Jmjd8 (JmjC domain-containing protein 8) in Mus musculus

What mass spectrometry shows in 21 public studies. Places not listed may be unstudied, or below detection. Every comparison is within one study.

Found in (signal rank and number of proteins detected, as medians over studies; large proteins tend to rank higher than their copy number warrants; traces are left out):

pancreatic islets — no. 4100 of 8500 (2 studies, 3200 to 5000)
gonadal adipose tissue — no. 3700 of 6400 (1 study)
MIN6 cells — no. 4400 of 8300 (1 study)
liver — no. 4100 of 7000 (9 studies, middle half 3000 to 4600)
stomach — no. 4700 of 7400 (2 studies, 4200 to 5200)
large intestine — no. 4800 of 7300 (1 study)
IMG microglial cells — no. 5100 of 8100 (1 study)
CD8+ T cells — no. 5200 of 7900 (1 study)
posterior presomitic mesoderm — no. 5200 of 7800 (1 study)
somites — no. 5400 of 7800 (1 study)

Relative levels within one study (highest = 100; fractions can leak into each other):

kidney 100, liver 70, gonadal adipose tissue 65, subcutaneous white adipose tissue 62, down to brain 45
fractions of 4T1 cells: motile vesicles 100, blebbisomes 18, 2800 g pellet 10, large extracellular vesicles 8

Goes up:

EpCAM+ colonic epithelial cells sorted from distal colon of C57BL/6 mice; wild-type C. rodentium-attached cells (6 dpi) vs uninfected: 1.4x (n=3)
EpCAM+ colonic epithelial cells sorted from distal colon of C57BL/6 mice; CRM12 C. rodentium-attached cells (6 dpi) vs uninfected: 1.5x (n=3)
liver of male C57BL/6 mice; NPLC0393 vs no NPLC0393, both with CCl4: 1.4x (n=3)
cytoplasmic fraction of livers from 3-month-old C57BL/6 mice; hepatocyte-specific Atg7 knockout vs control: 1.6x
cytoplasmic fraction of livers from 3-month-old C57BL/6 mice; hepatocyte Atg7 knockout with p62 S351A vs control: 1.6x

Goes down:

splenic follicular B cells from mice, sorted and activated in culture with anti-IgM and IL-4 for 24 h; Myc knockout vs control: 3.7x (n=3)
EpCAM+ colonic epithelial cells sorted from distal colon of C57BL/6 mice; C. rodentium-attached vs non-attached cells, wild-type infection at 6 dpi: 1.4x (n=3)
EpCAM+ colonic epithelial cells sorted from distal colon of C57BL/6 mice; C. rodentium-attached vs non-attached cells, CRM12 infection at 6 dpi: 1.3x (n=3)
kidney of C57BL/6J mice; 4 weeks vs 1 week of age: 1.8x (n=10)
liver of male C57BL/6 mice; CCl4 vs olive oil control: 3.7x (n=3)
spleen of C57BL/6J mice; 4 weeks vs 1 week of age: 1.8x (n=10)

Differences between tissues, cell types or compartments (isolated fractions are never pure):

extracellular vesicles from mouse 4T1 breast cancer cells; MoVes vs small EVs: quantified only in MoVes (n=3)
extracellular vesicles from mouse 4T1 breast cancer cells; MoVes vs large EVs: 12x higher (n=3)